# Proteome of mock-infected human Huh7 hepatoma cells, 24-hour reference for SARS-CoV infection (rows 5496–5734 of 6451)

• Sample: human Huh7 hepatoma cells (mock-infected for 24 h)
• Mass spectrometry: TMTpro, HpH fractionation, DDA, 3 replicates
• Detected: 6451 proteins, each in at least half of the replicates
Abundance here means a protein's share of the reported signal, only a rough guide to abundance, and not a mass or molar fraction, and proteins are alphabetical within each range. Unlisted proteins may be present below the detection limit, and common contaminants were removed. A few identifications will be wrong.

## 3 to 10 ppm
Malonate--CoA ligase ACSF3, mitochondrial (ACSF3); Adiponectin receptor protein 1 (ADIPOR1); Activity-dependent neuroprotector homeobox protein 2 (ADNP2); Protein argonaute-3 (AGO3); Alpha-ketoglutarate-dependent dioxygenase alkB homolog 4 (ALKBH4); N-acetylglucosamine-6-phosphate deacetylase (AMDHD2); Amphoterin-induced protein 2 (AMIGO2); Anaphase-promoting complex subunit 16 (ANAPC16); AP-5 complex subunit zeta-1 (AP5Z1); Abnormal spindle-like microcephaly-associated protein (ASPM); Probable phospholipid-transporting ATPase IIA (ATP9A); Ubiquitin carboxyl-terminal hydrolase BAP1 (BAP1); 2-oxoisovalerate dehydrogenase subunit beta, mitochondrial (BCKDHB); BCL-6 corepressor (BCOR); Class A basic helix-loop-helix protein 15 (BHLHA15); Betaine--homocysteine S-methyltransferase 1 (BHMT); Biogenesis of lysosome-related organelles complex 1 subunit 5 (BLOC1S5); BLOC-1-related complex subunit 5 (BORCS5); Bromodomain-containing protein 7 (BRD7); Bromodomain-containing protein 9 (BRD9); Breast cancer metastasis-suppressor 1-like protein (BRMS1L); Complement C1r subcomponent-like protein (C1RL); Ashwin (C2orf49); Mitochondrial protein C2orf69 (C2orf69); Bombesin receptor-activated protein C6orf89 (C6orf89); CDK2-associated and cullin domain-containing protein 1 (CACUL1); Cell adhesion molecule 1 (CADM1); Caspase-9 (CASP9); Chromobox protein homolog 2 (CBX2); Coiled-coil and C2 domain-containing protein 1A (CC2D1A).
Cell division cycle protein 20 homolog (CDC20); CCAAT/enhancer-binding protein gamma (CEBPG); Centromere protein C (CENPC); Centromere protein O (CENPO); Choline/ethanolaminephosphotransferase 1 (CEPT1); Ceramide synthase 5 (CERS5); Cysteine-rich hydrophobic domain-containing protein 2 (CHIC2); Beta-chimaerin (CHN2); Chromosome transmission fidelity protein 8 homolog (CHTF8); Cytosolic iron-sulfur assembly component 3 (CIAO3); Corepressor interacting with RBPJ 1 (CIR1); Cytoskeleton-associated protein 2 (CKAP2); Claudin-1 (CLDN1); Dual specificity protein kinase CLK2 (CLK2); CCHC-type zinc finger nucleic acid binding protein (CNBP); CCR4-NOT transcription complex subunit 6-like (CNOT6L); Protein cereblon (CRBN); Di-N-acetylchitobiase (CTBS); Cytoplasmic tRNA 2-thiolation protein 1 (CTU1); Uncharacterized protein CXorf38 (CXorf38); Disabled homolog 2-interacting protein (DAB2IP); DDB1- and CUL4-associated factor 4-like protein 2 (DCAF4L2); Discoidin, CUB and LCCL domain-containing protein 1 (DCBLD1); mRNA-decapping enzyme 1B (DCP1B); m7GpppN-mRNA hydrolase (DCP2); DENN domain-containing protein 5B (DENND5B); ATP synthase subunit s, mitochondrial (DMAC2L); Dedicator of cytokinesis protein 1 (DOCK1); Dedicator of cytokinesis protein 5 (DOCK5); Histone-lysine N-methyltransferase, H3 lysine-79 specific (DOT1L).
Protein DPCD (DPCD); Diphthine--ammonia ligase (DPH6); Segment polarity protein dishevelled homolog DVL-3 (DVL3); Dymeclin (DYM); Eukaryotic translation initiation factor 5A-2 (EIF5A2); BRCA2-interacting transcriptional repressor EMSY (EMSY); Ectonucleoside triphosphate diphosphohydrolase 4 (ENTPD4); Ectonucleoside triphosphate diphosphohydrolase 7 (ENTPD7); Band 4.1-like protein 3 (EPB41L3); Epoxide hydrolase 4 (EPHX4); DNA excision repair protein ERCC-6-like (ERCC6L); Serine/threonine-protein kinase/endoribonuclease IRE1 (ERN1); Protein FAM107B (FAM107B); Protein FAM210B, mitochondrial (FAM210B); Fibulin-1 (FBLN1); L-fucose kinase (FCSK); Protein farnesyltransferase subunit beta (FNTB); 4-galactosyl-N-acetylglucosaminide 3-alpha-L-fucosyltransferase FUT5 (FUT5); G2/M phase-specific E3 ubiquitin-protein ligase (G2E3); Polypeptide N-acetylgalactosaminyltransferase 10 (GALNT10); Ganglioside-induced differentiation-associated protein 2 (GDAP2); PDZ domain-containing protein GIPC2 (GIPC2); Glycerate kinase (GLYCTK); Guanine nucleotide-binding protein subunit beta-like protein 1 (GNB1L); Growth factor receptor-bound protein 14 (GRB14); G protein-coupled receptor kinase 6 (GRK6); Eukaryotic peptide chain release factor GTP-binding subunit ERF3B (GSPT2); GTP-binding protein 2 (GTPBP2); Putative GTP-binding protein 6 (GTPBP6); Intracellular hyaluronan-binding protein 4 (HABP4).
HAUS augmin-like complex subunit 1 (HAUS1); HAUS augmin-like complex subunit 3 (HAUS3); HEAT repeat-containing protein 6 (HEATR6); SWI/SNF-related matrix-associated actin-dependent regulator of chromatin subfamily E member 1-related (HMG20B); Heterogeneous nuclear ribonucleoprotein A1-like 3 (HNRNPA1L3); BLOC-2 complex member HPS6 (HPS6); GTPase HRas (HRAS); Putative heat shock protein HSP 90-beta 4 (HSP90AB4P); Intercellular adhesion molecule 2 (ICAM2); Insulin-like growth factor-binding protein 1 (IGFBP1); Interleukin-17 receptor A (IL17RA); Inositol polyphosphate 5-phosphatase K (INPP5K); Inositol 1,4,5-triphosphate receptor associated 2 (IRAG2); Interferon-stimulated gene 20 kDa protein (ISG20); Histone acetyltransferase KAT6A (KAT6A); Katanin p80 WD40 repeat-containing subunit B1 (KATNB1); Keratinocyte-associated transmembrane protein 2 (KCT2); Kinesin-like protein KIF18B (KIF18B); Histone-lysine N-methyltransferase 2A (KMT2A); Krev interaction trapped protein 1 (KRIT1); Ligand-dependent corepressor (LCOR); Limb region 1 protein homolog (LMBR1); Lysophospholipid acyltransferase LPCAT4 (LPCAT4); Leucine-rich alpha-2-glycoprotein (LRG1); Leucine-rich repeats and immunoglobulin-like domains protein 3 (LRIG3); Membrane-associated guanylate kinase, WW and PDZ domain-containing protein 3 (MAGI3); Meiosis regulator and mRNA stability factor 1 (MARF1); MARVEL domain-containing protein 2 (MARVELD2); Methionine aminopeptidase 1D, mitochondrial (METAP1D); Microfibril-associated glycoprotein 3 (MFAP3).
Molybdate-anion transporter (MFSD5); E3 ubiquitin-protein ligase MIB1 (MIB1); Mid1-interacting protein 1 (MID1IP1); Misshapen-like kinase 1 (MINK1); NADH-ubiquinone oxidoreductase chain 4 (MT-ND4); Phosphatidylinositol-3,5-bisphosphate 3-phosphatase MTMR2 (MTMR2); Peptide chain release factor 1-like, mitochondrial (MTRF1L); Myoferlin (MYOF); N-alpha-acetyltransferase 20 (NAA20); NGFI-A-binding protein 2 (NAB2); NADH dehydrogenase [ubiquinone] iron-sulfur protein 6, mitochondrial (NDUFS6); Nucleolus and neural progenitor protein (NEPRO); Nuclear transcription factor Y subunit beta (NFYB); Nischarin (NISCH); Non-structural maintenance of chromosomes element 1 homolog (NSMCE1); 7-methylguanosine phosphate-specific 5'-nucleotidase (NT5C3B); Nucleoside diphosphate-linked moiety X motif 6 (NUDT6); ADP-ribose glycohydrolase OARD1 (OARD1); Metalloendopeptidase OMA1, mitochondrial (OMA1); Oxidation resistance protein 1 (OXR1); Proteasomal ATPase-associated factor 1 (PAAF1); Polyadenylate-binding protein 1-like (PABPC1L); Pterin-4-alpha-carbinolamine dehydratase 2 (PCBD2); Procollagen C-endopeptidase enhancer 2 (PCOLCE2); Astrocytic phosphoprotein PEA-15 (PEA15); Peroxisome assembly protein 12 (PEX12); E3 SUMO-protein ligase PIAS1 (PIAS1); Phosphatidylinositol 4,5-bisphosphate 3-kinase catalytic subunit beta isoform (PIK3CB); Phosphatidylinositol 5-phosphate 4-kinase type-2 alpha (PIP4K2A); Type 1 phosphatidylinositol 4,5-bisphosphate 4-phosphatase (PIP4P1).
Membrane-associated phosphatidylinositol transfer protein 1 (PITPNM1); Pleckstrin homology domain-containing family F member 2 (PLEKHF2); Phospholipid phosphatase 3 (PLPP3); Phospholipid transfer protein (PLTP); DNA polymerase subunit gamma-2 (POLG2); Protein phosphatase 1L (PPM1L); Protein phosphatase 1 regulatory subunit 14B (PPP1R14B); Lysosomal thioesterase PPT2 (PPT2); 5'-AMP-activated protein kinase subunit beta-1 (PRKAB1); 5'-AMP-activated protein kinase subunit beta-2 (PRKAB2); Pre-mRNA-splicing factor 38B (PRPF38B); Tyrosine-protein phosphatase non-receptor type 9 (PTPN9); Pyrroline-5-carboxylate reductase 3 (PYCR3); Ras-related protein Rab-37 (RAB37); Ras-related protein Rab-6D (RAB6D); Ras GTPase-activating protein 1 (RASA1); Ras GTPase-activating protein nGAP (RASAL2); RNA-binding protein 4B (RBM4B); RNA-binding protein with multiple splicing 2 (RBPMS2); Regulator of G-protein signaling 12 (RGS12); Inactive rhomboid protein 2 (RHBDF2); E3 ubiquitin-protein ligase RNF220 (RNF220); E3 ubiquitin-protein ligase RNF25 (RNF25); Ras-related GTP-binding protein A (RRAGA); Serine/Arginine-related protein 53 (RSRC1); Spike glycoprotein (S) from Severe acute respiratory syndrome coronavirus; Histone deacetylase complex subunit SAP30 (SAP30); Sentrin-specific protease 2 (SENP2); Corticosteroid-binding globulin (SERPINA6); Epsilon-sarcoglycan (SGCE).
SH3 domain-binding protein 4 (SH3BP4); SH3 domain-binding protein 5-like (SH3BP5L); SH3 domain-containing protein 19 (SH3D19); Sonic hedgehog protein (SHH); Sodium-dependent phosphate transporter 1 (SLC20A1); Solute carrier family 22 member 23 (SLC22A23); Mitochondrial glutamate carrier 1 (SLC25A22); Solute carrier family 49 member 4 (SLC49A4); Structural maintenance of chromosomes protein 6 (SMC6); SNARE-associated protein Snapin (SNAPIN); Sorting nexin-13 (SNX13); Sorting nexin-14 (SNX14); Transcription factor SOX-6 (SOX6); Spondin-2 (SPON2); Serine/threonine-protein kinase 16 (STK16); Syntaxin-binding protein 6 (STXBP6); Succinyl-CoA:glutarate CoA-transferase (SUGCT); Small ubiquitin-related modifier 4 (SUMO4); Histone-lysine N-methyltransferase SUV39H2 (SUV39H2); Transcriptional adapter 2-beta (TADA2B); Transcription initiation factor TFIID subunit 8 (TAF8); Tapasin (TAPBP); tRNA (guanosine(18)-2'-O)-methyltransferase TARBP1 (TARBP1); TBC1 domain family member 10B (TBC1D10B); Transcription factor AP-4 (TFAP4); Transforming growth factor beta receptor type 3 (TGFBR3); Transmembrane protein 131-like (TMEM131L); Transmembrane protein 168 (TMEM168); Transmembrane protein with metallophosphoesterase domain (TMPPE); Thymosin beta-10 (TMSB10).
TRAF2 and NCK-interacting protein kinase (TNIK); TNFAIP3-interacting protein 1 (TNIP1); TOM1-like protein 2 (TOM1L2); EKC/KEOPS complex subunit TPRKB (TPRKB); TNF receptor-associated factor 2 (TRAF2); Trafficking protein particle complex subunit 8 (TRAPPC8); E3 ubiquitin-protein ligase TRIM11 (TRIM11); Tripartite motif-containing protein 5 (TRIM5); Pseudouridylate synthase TRUB2, mitochondrial (TRUB2); Tsukushi (TSKU); Testis-specific Y-encoded-like protein 1 (TSPYL1); Tetratricopeptide repeat protein 39C (TTC39C); Dual specificity protein kinase TTK (TTK); Gamma-tubulin complex component 4 (TUBGCP4); Ubiquitin domain-containing protein 2 (UBTD2); Ceramide glucosyltransferase (UGCG); Upstream stimulatory factor 1 (USF1); Ubiquitin carboxyl-terminal hydrolase 28 (USP28); Ubiquitin carboxyl-terminal hydrolase 30 (USP30); WD repeat-containing protein 19 (WDR19); tRNA (guanine-N(7)-)-methyltransferase non-catalytic subunit WDR4 (WDR4); WD repeat-containing protein 41 (WDR41); WD repeat domain phosphoinositide-interacting protein 4 (WDR45); Telomerase Cajal body protein 1 (WRAP53); Xylosyltransferase 2 (XYLT2); Zinc finger protein 330 (ZNF330); Zinc finger protein 346 (ZNF346); Zinc finger protein 724 (ZNF724); Zinc finger and SCAN domain-containing protein 2 (ZSCAN2).